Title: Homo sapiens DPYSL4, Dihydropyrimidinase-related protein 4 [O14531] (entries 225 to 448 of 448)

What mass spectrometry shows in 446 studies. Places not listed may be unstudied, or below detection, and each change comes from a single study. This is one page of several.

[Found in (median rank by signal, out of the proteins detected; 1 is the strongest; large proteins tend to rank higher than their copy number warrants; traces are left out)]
  prostate cancer cells: rank 4200 of 9600 (1 study)
  HEK293 cells: rank 3600 of 6900 (15 studies, middle half 2900 to 4500)
  MDA-MB-231 cells: rank 3400 of 6000 (6 studies, 1100 to 6100)
  dermal microvascular endothelial cells: rank 3500 of 6500 (1 study)
  left atrium: rank 3200 of 5300 (1 study)
  THP-1 macrophages: rank 3300 of 5500 (1 study)
  tumor: rank 3500 of 6200 (1 study)
  NT2-D1 cells: rank 3200 of 5000 (1 study)
  right atrium: rank 3300 of 5300 (1 study)
  mesenchymal stem cells: rank 3300 of 5400 (2 studies, 2000 to 4700)
  Huh7 cells: rank 4300 of 9000 (4 studies, 1800 to 6100)
  interventricular septum: rank 3400 of 5400 (1 study)
  A549 cells: rank 3900 of 7200 (13 studies, middle half 2900 to 4800)
  PANC-1 cells: rank 4100 of 7800 (1 study)
  KBM-7 cells: rank 4100 of 7500 (1 study)
  mesangial cells: rank 3900 of 6800 (1 study)
  HEK293 Flp-In cells: rank 4300 of 8400 (1 study)
  bone marrow mesenchymal stromal cells: rank 3600 of 5800 (1 study)
  HEK293T cells (Homo sapiens with Severe acute respiratory syndrome coronavirus 2): rank 3500 of 5200 (1 study)
  cultured adipocytes: rank 3700 of 6000 (1 study)
  A549 cells (Homo sapiens with Simian adenovirus Y25 with Severe acute respiratory syndrome coronavirus 2): rank 3900 of 6400 (1 study)
  tonsil: rank 3400 of 5000 (1 study)
  Flp-In 293 cells: rank 4300 of 7700 (1 study)
  myocardium: rank 3900 of 6000 (1 study)
  MCF-7 cells: rank 4000 of 6400 (2 studies, 3200 to 4800)
  HFFF-TERT fibroblasts: rank 4200 of 7000 (1 study)
  testis: rank 3800 of 5700 (1 study)
  Huh7 cells (Homo sapiens with Severe acute respiratory syndrome coronavirus 2): rank 4400 of 7600 (1 study)
  PC-3 cells: rank 4400 of 7500 (3 studies, 3100 to 4500)
  melanoma: rank 4400 of 7400 (2 studies, 4300 to 4500)
  U-87 MG cells: rank 4600 of 7900 (2 studies, 4500 to 4800)
  HFFF-TERT fibroblasts (Homo sapiens with Vaccinia virus): rank 4400 of 7200 (1 study)
  pancreatic islets: rank 4400 of 6900 (1 study)
  vertebra: rank 4000 of 5700 (1 study)
  GAMG cells: rank 4400 of 7000 (2 studies, 4100 to 4800)
  ovarian tumor: rank 4500 of 7300 (1 study)
  HFFF-TERT fibroblasts (Homo sapiens with Human betaherpesvirus 5): rank 4800 of 7800 (1 study)
  HFFF2 cells (Homo sapiens with Human betaherpesvirus 5): rank 4500 of 6800 (1 study)
  skin tumor: rank 4400 of 6500 (1 study)
  A549 cells (Homo sapiens with Influenza A virus): rank 5200 of 8800 (2 studies)
  D283 Med cells: rank 5500 of 9600 (1 study)
  SK-MEL-28 cells: rank 5900 of 11000 (1 study)
  foreskin fibroblasts: rank 4900 of 7200 (1 study)
  lymphoma cell lines: rank 5500 of 9100 (1 study)
  LPS141 cells: rank 5300 of 8200 (1 study)
  kidney tubular epithelial cells: rank 5600 of 9200 (1 study)
  HCT116 cells: rank 6100 of 11000 (1 study)
  IMR-90 cells: rank 5100 of 7500 (1 study)
  SK-MEL-147 cells: rank 5400 of 8000 (1 study)
  MD55A3 cells: rank 5300 of 7700 (1 study)
  endothelial colony forming cells: rank 5800 of 8300 (1 study)
  iPSC-derived macrophages: rank 6400 of 9100 (1 study)

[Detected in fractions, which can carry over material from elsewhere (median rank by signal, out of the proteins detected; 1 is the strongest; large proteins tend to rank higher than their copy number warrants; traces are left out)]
  angular gyrus, sarkosyl-insoluble fraction: rank 130 of 7500 (1 study)
  iPSC-derived motor neurons, synaptosomes: rank 150 of 3300 (1 study)
  fetal cortex cerebroids, cellular CHAPS-soluble fraction: rank 140 of 2700 (1 study)
  Brodmann area 39 cortex, sarkosyl-insoluble fraction: rank 95 of 1200 (1 study)
  retina, lysis buffer extract: rank 200 of 4400 (1 study)
  iPSC-derived cortical neurons, insoluble fraction: rank 180 of 3200 (1 study)
  hippocampus, lysis buffer extract: rank 220 of 4300 (1 study)
  retina, extracellular vesicles: rank 120 of 1300 (1 study)
  prefrontal cortex, extracellular vesicles: rank 120 of 820 (1 study)
  hippocampus, extracellular vesicles: rank 140 of 870 (1 study)
  middle frontal gyrus, membranes: rank 200 of 1700 (1 study)
  cingulate gyrus, sarkosyl-insoluble fraction: rank 180 of 1100 (1 study)
  white matter, extracellular vesicles: rank 320 of 3500 (1 study)
  retina, RIPA buffer extract: rank 380 of 4600 (1 study)
  brain, sarkosyl-insoluble fraction: rank 290 of 2500 (1 study)
  frontal cortex, high-speed pellet: rank 200 of 1100 (1 study)
  caudate nucleus, extracellular vesicles: rank 170 of 840 (1 study)
  brain, total lysate: rank 200 of 1100 (1 study)
  cerebral cortex, insoluble fraction: rank 240 of 1200 (1 study)
  spinal microtissues, culture medium: rank 210 of 830 (1 study)
  cerebral cortex, synaptoneurosomes: rank 560 of 5400 (1 study)
  angular gyrus, Sarkosyl-soluble fraction: rank 490 of 4000 (1 study)
  hippocampus, RIPA buffer extract: rank 530 of 4200 (1 study)
  substantia nigra pars compacta, neuromelanin granules: rank 310 of 1200 (1 study)
  fetal cortex cerebroids, soluble ECM fraction: rank 500 of 2800 (1 study)
  frontal cortex, sarkosyl-insoluble fraction: rank 470 of 2100 (1 study)
  spinal cord, synaptoneurosomes: rank 780 of 5500 (1 study)
  iPSC-derived astrocytes, extracellular vesicles: rank 680 of 3600 (1 study)
  neuroblastoma xenograft, plasma membrane: rank 750 of 4400 (1 study)
  iPSC-derived astrocytes, extracellular vesicles (Homo sapiens with JC polyomavirus): rank 750 of 3600 (1 study)
  fetal cortex cerebroids, insoluble extracellular matrix fraction: rank 750 of 2500 (1 study)
  cerebral cortex, microvessels: rank 1300 of 6100 (1 study)
  HBEC34-KT cells, culture medium: rank 1300 of 5000 (1 study)

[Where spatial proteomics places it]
  cytosol: HEK293 cells, iNeurons, iPSC-CMs
  actin cytoskeleton, cytosol: HEK293 cells
  nucleus (UniProt gives cytoplasm): Flp-In 293 cells

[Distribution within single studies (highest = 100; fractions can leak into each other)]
  bone cancer cell lines 100, prostate cancer cell lines 81, autonomic ganglia cancer cell lines 57, central nervous system cancer cell lines 51, down to pleura cancer cell lines 10
  HCC1187 cells 100, HCC1569 cells 44, BT-549 cells 44, MCF7 cells 24, down to HCC70 cells 18
  MDA-MB-157 cells 100, MCF7 cells 31, HCC38 cells 27, SUM149PT cells 25, down to BT-20 cells 18
  BT-549 cells 100, HCC2157 cells 35, SUM185PE cells 24, MDA-MB-453 cells 21, down to MDA-MB-231 cells 17
  cortical neurons 100, neural progenitor cells 32, induced pluripotent stem cells 1
  embryoid bodies 100, induced pluripotent stem cells 32, foreskin fibroblasts 20
  embryoid bodies 100, embryonic stem cells 49, foreskin fibroblasts 38
  embryonic stem cells 100, foreskin fibroblasts 48, embryoid bodies 47
  Kasumi-2 cells 100, RCH-ACV cells 72, MHH-CALL-4 cells 52, COG-LL-355h cells 50, down to ALL-PO cells 15
  COR-L24 cells 100, KYSE-270 cells 18, TT cells 10
  skull 100, vertebra 47, pelvis 24
  U2OS cells 100, HEK293T cells 68, RPE1 cells 28, HCT116 cells 17
  SNU-387 cells 100, SNU-182 cells 74, HLE cells 50, HLF cells 31, down to Hep3B cells 6
  SNU-387 cells 100, SNU-182 cells 74, HLE cells 51, HLF cells 31, down to Hep3B cells 6
  NCI-H23 cells culture medium 100, NCI-H1437 cells culture medium 43, NCI-H1975 cells culture medium 33
  fractions of neural stem cells: cytosol 100, whole 95, nucleus 44

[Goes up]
  22Rv1 prostate cancer cells vs benign RWPE-1 cells, both in MEM, in human 22Rv1 prostate cancer cells vs human RWPE-1 benign prostate epithelial cells: quantified only in 22Rv1 (n=3)
  gefitinib (48 h) vs untreated, both with control siRNA, in human A431 epidermoid carcinoma cells: 1.3× (n=3)
  actinomycin D + nutlin-3a vs untreated, in human A549 lung carcinoma cells (lysate): 31× (n=3)
  NS1 G184R vs NS1 G184 virus (S103/I106 background), in human A549 cells: 1.6× (n=6)
  bleomycin (60 ug/mL, 72 h) vs DMSO control, in human A549 lung adenocarcinoma cells: 3.1× (n=5)
  cisplatin vs dimethylformamide vehicle, in human A549 lung carcinoma cells: 2.3× (n=5)
  day 25 vs day 0 of differentiation, in human cerebral organoids derived from stem cells: 1.4× (n=4)
  day 43 vs day 0 of differentiation, in human cerebral organoids derived from stem cells: 1.9× (n=4)
  day 70 vs day 0 of differentiation, in human cerebral organoids derived from stem cells: 2.5× (n=4)
  day 120 vs day 0 of differentiation, in human cerebral organoids derived from stem cells: 2.4× (n=4)
  neurons vs neural progenitor cells, in cortical neurons differentiated from human induced pluripotent stem cells vs neural progenitor cells differentiated from human induced pluripotent stem cells: 2.7× (n=6)
  cortical organoids (IDMA medium) vs undifferentiated iPSCs, in 10-week cortical organoids differentiated from human induced pluripotent stem cells vs human induced pluripotent stem cells (UCLiOO017-A-1 line): 16× (n=3)
  cortical organoids (BrainPhys medium) vs undifferentiated iPSCs, in 10-week cortical organoids differentiated from human induced pluripotent stem cells vs human induced pluripotent stem cells (UCLiOO017-A-1 line): 13× (n=3)
  14 days of differentiation (PBS) vs undifferentiated, in human neural stem cells differentiated in culture for 14 days vs human neural stem cells in culture: 2× (n=3)
  30 days of differentiation vs undifferentiated stem cells, in human neocortex-derived neuroepithelial stem cell cultures: 2.5× (n=3)
  60 days of differentiation vs undifferentiated stem cells, in human neocortex-derived neuroepithelial stem cell cultures: 1.5× (n=3)
  90 days of differentiation vs undifferentiated stem cells, in human neocortex-derived neuroepithelial stem cell cultures: 2.1× (n=3)
  embryoid bodies vs iPSCs, in embryoid bodies differentiated from human hi12 iPSCs vs human hi12 induced pluripotent stem cells: 3.1× (n=3)
  embryoid body differentiation vs undifferentiated stem cells, in embryoid bodies differentiated from human H9 embryonic stem cells vs human H9 embryonic stem cells: 2× (n=3)
  doxycycline-induced EWSR1-FLI1 knockdown vs untreated, in human EW-7 Ewing sarcoma cells with doxycycline-inducible EWSR1-FLI1 shRNA: 1.5× (n=3)
  YRDC knockdown vs control knockdown, both in high threonine medium, in human GSC456 glioblastoma stem cells: 1.5× (n=4)
  TGFB1 (10 ng/mL, 48 h) vs untreated, in human HCCLM3 hepatocellular carcinoma cells: 1.6× (n=3)
  MFN2 knockout vs wild type, in human HEK293 cells: 1.6× (n=5)
  doxycycline-induced SPG7 E409Q vs uninduced (DMSO), in human HEK cells with inducible His-tagged SPG7: 1.5× (n=5)
  PRMT6 knockout vs none, both in JMJD5 knockout cells, in human HepG2 cells: 1.7× (n=3)
  testosterone, follistatin and myokine cocktail combined vs untreated, in human embryonic stem cell-derived skeletal muscle myotubes (GENEA016 line) differentiated in culture: 1.9× (n=3)
  serum starvation (0.01% FBS, 1 day) vs complete medium, in proliferative early-passage human IMR90 lung fibroblasts: 1.7× (n=3)
  Ngn2-induced neurons (18 days) vs hiPSCs, in human hiPSC-derived Ngn2-induced neurons vs human hiPSCs: 27× (n=2)
  differentiation time point 10 vs time point 1, in human iPSC-derived NGN2-induced glutamatergic neurons: 10× (n=2)
  day 4 vs day 0 of neuronal differentiation, in H9 human embryonic stem cells differentiating into induced neurons by NGN2 induction: 2.5× (n=2)
  day 6 vs day 0 of neuronal differentiation, in H9 human embryonic stem cells differentiating into induced neurons by NGN2 induction: 4× (n=2)
  day 8 vs day 0 of neuronal differentiation, in H9 human embryonic stem cells differentiating into induced neurons by NGN2 induction: 7.8× (n=2)
  day 10 vs day 0 of neuronal differentiation, in H9 human embryonic stem cells differentiating into induced neurons by NGN2 induction: 8.5× (n=2)
  day 12 vs day 0 of neuronal differentiation, in H9 human embryonic stem cells differentiating into induced neurons by NGN2 induction: 10× (n=2)
  9 days of differentiation vs undifferentiated iPSCs, in human iPSC-derived NGN2-induced glial-free excitatory neurons (igNeurons) differentiated from iPSCs: 7× (n=3)
  day 40 neurons vs undifferentiated iPSCs, in human iPSC-derived NGN2-induced glial-free excitatory neurons (igNeurons) differentiated from iPSCs: 12× (n=3)
  day 7 of neuronal induction vs undifferentiated iPSCs, in human iPSC-derived cells carrying doxycycline-inducible NGN2, cultured feeder-free: 61× (n=3)
  day 14 of neuronal induction vs undifferentiated iPSCs, in human iPSC-derived cells carrying doxycycline-inducible NGN2, cultured feeder-free: 73× (n=3)
  iPSC 201B7 vs parental dermal fibroblasts, in human induced pluripotent stem cells 201B7 vs human dermal fibroblasts HDF1388 in culture: 6.9× (n=3)
  day 60 vs day 5 of maturation, wild type, in human iPSC-derived cardiomyocytes: 7.6× (n=3)
  day 60 vs day 5 of maturation, cTnC D65A mutant, in human iPSC-derived cardiomyocytes: 24× (n=3)
  LPS (24 h) vs unstimulated, in human iPSC-derived macrophages (KOLF2 line) differentiated in culture: 2.5× (n=3)
  day 3 of neuronal differentiation vs undifferentiated iPSCs, in human KOLF2.1J iPSCs differentiated into neurons in culture: 11× (n=5)
  day 7 of neuronal differentiation vs undifferentiated iPSCs, in human KOLF2.1J iPSCs differentiated into neurons in culture: 33× (n=5)
  day 10 of neuronal differentiation vs undifferentiated iPSCs, in human KOLF2.1J iPSCs differentiated into neurons in culture: 51× (n=5)
  day 14 of neuronal differentiation vs undifferentiated iPSCs, in human KOLF2.1J iPSCs differentiated into neurons in culture: 63× (n=5); this study has 2 more such comparisons
  day 1 vs day 0 of doxycycline-induced NGN3 differentiation, in human NGN3-inducible iPSC-derived neurons (NGN3m line) differentiated in culture: 1.9× (n=3)
  day 3 vs day 0 of doxycycline-induced NGN3 differentiation, in human NGN3-inducible iPSC-derived neurons (NGN3m line) differentiated in culture: 20× (n=3)
  day 5 vs day 0 of doxycycline-induced NGN3 differentiation, in human NGN3-inducible iPSC-derived neurons (NGN3m line) differentiated in culture: 78× (n=3)
  day 5 vs day 3 of doxycycline-induced NGN3 differentiation, in human NGN3-inducible iPSC-derived neurons (NGN3m line) differentiated in culture: 3.9× (n=3)
  LNCaP prostate cancer cells vs benign RWPE-1 cells, both in MEM, in human LNCaP prostate cancer cells vs human RWPE-1 benign prostate epithelial cells: quantified only in LNCaP (n=3)
  large cell neuroendocrine carcinoma vs adenocarcinoma, in early-stage non-small cell lung cancer tumours: 1.9× (n=10)
  differentiation time point 10 vs time point 1, in human iPSC-derived patterned motor neurons: 11× (n=2)
  IGF1 supplementation vs none, day 8 of differentiation, in primary human myotubes differentiated in culture from skeletal muscle myoblasts in serum-free medium: 2.1× (n=4)
  day 10 vs day 1 of differentiation, without IGF1, in primary human myotubes differentiated in culture from skeletal muscle myoblasts in serum-free medium: 2.7× (n=4)
  day 10 vs day 1 of differentiation, with IGF1, in primary human myotubes differentiated in culture from skeletal muscle myoblasts in serum-free medium: 3.6× (n=4)
  neural progenitor cells vs pluripotent stem cells, in neural progenitor cells differentiated from human induced pluripotent stem cells vs human induced pluripotent stem cells: 32× (n=6)
  3D neurosphere culture vs 2D monolayer culture, in iPSC-derived neural stem cells from human donors: 1.4× (n=5)
  PC3 prostate cancer cells vs benign RWPE-1 cells, both in MEM, in human PC3 prostate cancer cells vs human RWPE-1 benign prostate epithelial cells: quantified only in PC3 (n=3)
  day 3 vs day 0 of neuronal induction, 2D culture, in human ReNcell neural stem cells differentiated into neurons: 3.3× (n=2)
  day 8 vs day 0 of neuronal induction, 2D culture, in human ReNcell neural stem cells differentiated into neurons: 4.9× (n=2)
  day 18 vs day 0 of neuronal induction, 2D culture, in human ReNcell neural stem cells differentiated into neurons: 5.4× (n=2)
  day 3 vs day 0 of neuronal induction, 3D culture, in human ReNcell neural stem cells differentiated into neurons: 2.1× (n=2); this study has 2 more such comparisons
  rosiglitazone vs DMSO (4 days), in in vitro differentiated human SGBS adipocytes: 1.8× (n=4)
  10 µM TBBPS vs DMSO (4 days), in in vitro differentiated human SGBS adipocytes: 1.6× (n=4)
  rosiglitazone vs DMSO (8 days), in in vitro differentiated human SGBS adipocytes: 1.8× (n=3)
  10 µM TBBPS vs DMSO (8 days), in in vitro differentiated human SGBS adipocytes: 1.6× (n=4)
  10 µM TCBPS vs DMSO (8 days), in in vitro differentiated human SGBS adipocytes: 1.5× (n=4)
  retinoic acid (7 days) vs vehicle, in human SH-SY5Y neuroblastoma cells: 1.7× (n=3)
  differentiated vs undifferentiated, wild type, in human SH-SY5Y neuroblastoma cells: 1.7× (n=3)
  leiomyosarcoma vs undifferentiated pleomorphic sarcoma, in formalin-fixed paraffin-embedded soft tissue sarcoma tumours from patients: 2.4× (n=10)
  4 days vs 0 min of differentiation, in human pluripotent stem cells differentiating into cerebral organoids: 1.4× (n=4)
  8 days vs 0 min of differentiation, in human pluripotent stem cells differentiating into cerebral organoids: 2.8× (n=4)
  Nutlin-3a (24 h) vs DMSO, in parental cells, in human U2OS osteosarcoma cells: 1.9× (n=10)
  Nutlin-3a (24 h) vs DMSO, in RFX7 knock-out cells, in human U2OS osteosarcoma cells: 1.6× (n=10)

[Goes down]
  24 h after induction vs uninduced, both DMSO vehicle, in chromatin fraction of human BLaER1 cells: 2.1× (n=3)
  triple-negative breast tumor vs matched adjacent non-tumor tissue, in surgically resected breast tissue from patients with triple-negative breast cancer: 2.4× (n=9)
  embryoid body differentiation vs undifferentiated stem cells, in embryoid bodies differentiated from human HS980 embryonic stem cells vs human HS980 embryonic stem cells: 2.1× (n=3)
  BRG1 knockout after 8 months vs early time point, in human HCT116 colorectal cancer cells: 1.5× (n=2)
  miR-34a vs negative control siRNA, in human HEK293T cells: 1.7× (n=5)
  abasic-modified miR-34a vs negative control siRNA, in human HEK293T cells: 1.7× (n=5)
  MG132 (from 2 h after infection) vs no MG132, in vaccinia virus infection at 12 h, in human HFFF-TERT fibroblasts: 1.3× (n=3)
  Torin2 (24 h) vs DMSO, in human HMC3 microglial cells: 1.9× (n=3)
  10 µM DUBTAC A1 (48 h) vs DMSO, in human Huh7 cells: quantified only in DMSO (n=3)
  induced hepatocytes vs iPSCs, both control, in induced hepatocytes differentiated from human iPSCs in culture vs human induced pluripotent stem cells: quantified only in iPSC control (n=5)
  day 17 of differentiation vs day 0, in human induced pluripotent stem cells differentiated into keratinocytes in culture: 2.4× (n=5)
  day 4 of differentiation vs day 0 iPSCs, in human Ff-I01 iPSCs differentiated into hepatocyte-like cells in 2D culture: 1.6× (n=2)
  day 7 of differentiation vs day 0 iPSCs, in human Ff-I01 iPSCs differentiated into hepatocyte-like cells in 2D culture: 3× (n=3)
  day 9 of differentiation vs day 0 iPSCs, in human Ff-I01 iPSCs differentiated into hepatocyte-like cells in 2D culture: 4× (n=3)
  day 11 of differentiation vs day 0 iPSCs, in human Ff-I01 iPSCs differentiated into hepatocyte-like cells in 2D culture: 6.5× (n=3); this study has 3 more such comparisons
  basal-out suspension culture vs Matrigel culture, both in differentiation medium for 6 days, in human jejunal enteroids derived from adult stem cells: 9.1× (n=4)
  lung tumor vs normal tumor-adjacent tissue, in lung tissue of non-small cell lung cancer patients: 2× (n=25)
  doxycycline-induced CDS2 knockout vs DMSO vehicle, in human OMM2.5 uveal melanoma cells expressing Cas9 with a doxycycline-inducible CDS2 sgRNA: 1.3× (n=3)
  day 59 duct-like organoids vs day 13 pancreatic progenitors, in pancreatic cells differentiated in vitro from human embryonic stem cell line HUES8: 6.9× (n=3)
  compound T (48 h) vs DMSO, in human PC3 cells: 2.3× (n=3)
  10 µM TBBPA vs DMSO (8 days), in in vitro differentiated human SGBS adipocytes: 2× (n=4)
  laminar vs oscillatory shear stress, in human umbilical vein endothelial cells (HUVEC) cultured under flow or static conditions: 1.7× (n=4)
  TBXT-inhibiting DARPin D4 vs control DARPin E3_5, both with non-targeting sgRNA, in human UM-Chor1 chordoma cells expressing Cas9: 6.4× (n=3)
  TBXT-inhibiting DARPin D4 vs control DARPin E3_5, both with IGFBP3 knockout, in human UM-Chor1 chordoma cells expressing Cas9: 2.7× (n=3)
  etoposide-resistant WERI-ETOR vs parental WERI-RB1, in human WERI-RB1 retinoblastoma cells: 3.9× (n=5)

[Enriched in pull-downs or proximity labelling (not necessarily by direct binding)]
  3xFLAG-AMBRA1 pull-down vs 3xFLAG alone, both with pevonedistat, in anti-FLAG pull-downs from human CHLA-266 atypical teratoid rhabdoid tumor cells: 2.5× (n=5)
  BirA*-FLAG-HDLBP induced (doxycycline) vs uninduced, both with biotin, in streptavidin pull-downs of biotinylated proteins from human HEK293 Flp-In T-REx cells carrying BirA*-FLAG-HDLBP: quantified only in HDLBP BioID (n=2)
  SETD1A IP vs IgG control IP, in endogenous immunoprecipitations from human HEK293T cells: quantified only in SETD1A IP (n=3)
  MCL1 pull-down vs control IgG, in control siRNA cells, in immunoprecipitates from human U2OS cells: quantified only in MCL1 IP, control siRNA (n=3)
  MCL1 pull-down vs control IgG, in HUWE1 siRNA cells, in immunoprecipitates from human U2OS cells: quantified only in MCL1 IP, HUWE1 knockdown (n=3)

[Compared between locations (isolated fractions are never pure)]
  density fraction 7 (mitochondria-enriched EVs) vs fraction 4 (endo-lysosomal-enriched EVs), in extracellular vesicles isolated by density gradient from postmortem brain tissue of individuals with Alzheimer's disease: 1.6× lower (n=8)
  density fraction 8 vs fraction 1, in extracellular vesicles isolated by density gradient from postmortem brain tissue of individuals with Alzheimer's disease: 1.9× lower (n=5)
  isolated cerebral vessels vs bulk cortical tissue, in cortical brain tissue of healthy adult humans: 19× lower (n=4)
  DCX-YFP high vs DCX-YFP negative cells, time point 1, in FACS-sorted cells from human cerebral organoids carrying a DCX-YFP reporter: 3.1× higher (n=3)
  DCX-YFP positive vs negative cells, time point 2, in FACS-sorted cells from human cerebral organoids carrying a DCX-YFP reporter: 5.7× higher (n=3)
  DCX-YFP positive vs negative cells, time point 3, in FACS-sorted cells from human cerebral organoids carrying a DCX-YFP reporter: 3.8× higher (n=3)
  cortical plate vs ventricular zone, in microdissected layers of human developing neocortex: 2.1× higher (n=4, technical repeats)
  foreskin fibroblasts vs HS980 embryonic stem cells, in Homo sapiens: 2.1× lower (n=3)
  immortalized HCMEC/D3 cells vs primary HBMVEC, in Homo sapiens: 3.6× lower (n=3)
  neurites vs somata, wild-type ZNF804A, in Homo sapiens iPSC-derived cortical neurons: 2.1× higher (n=5)
  nucleus vs whole cell input, in human neural stem cells: 1.9× lower (n=4)
  nucleus vs cytosol, in human neural stem cells: 2.3× lower (n=4)
  hSYN1::dTomato+ neurons vs SOX2::EGFP+ progenitors at day 120, in Homo sapiens: 1.4× higher (n=3)
  skull vs pelvis, in Homo sapiens: 4.1× higher (n=15)
  skull vs vertebra, in Homo sapiens: 2.1× higher (n=15)